Arabidopsis thaliana AFP homolog 2 (AFPH2)

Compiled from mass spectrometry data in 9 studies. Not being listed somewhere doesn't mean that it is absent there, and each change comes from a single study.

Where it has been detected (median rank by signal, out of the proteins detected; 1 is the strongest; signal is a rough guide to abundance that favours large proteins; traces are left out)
* whole plant	#2400 of 10000 (1 study)
* seedling	#2900 of 5800 (3 studies, 1700 to 4300)

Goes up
* carbon starvation vs control with carbon [Arabidopsis thaliana Col-0 plants]: 2.1-fold (n=4)

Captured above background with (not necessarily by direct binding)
* GBPL3-TurboID-3HA pull-down vs wild-type control pull-down [streptavidin pull-downs from biotin-treated 7-day-old Arabidopsis thaliana seedlings]: quantified only in GBPL3 bait (n=2)
* ACINUSΔRSB-TurboID vs TurboID-YFP control [streptavidin pull-downs from 10-day-old Arabidopsis thaliana seedlings]: 5.4-fold (n=3)
* RGA-TurboID pull-down vs GFP-TurboID control [streptavidin pull-downs from Arabidopsis thaliana seedlings expressing RGA-TurboID vs streptavidin pull-downs from Arabidopsis thaliana seedlings expressing GFP-TurboID]: 2.7-fold (n=3)
* ACINUS ΔRSB-TurboID pull-down vs YFP-TurboID control [streptavidin pull-downs from biotin-treated Arabidopsis thaliana seedlings expressing TurboID fusions]: 5.5-fold (n=3)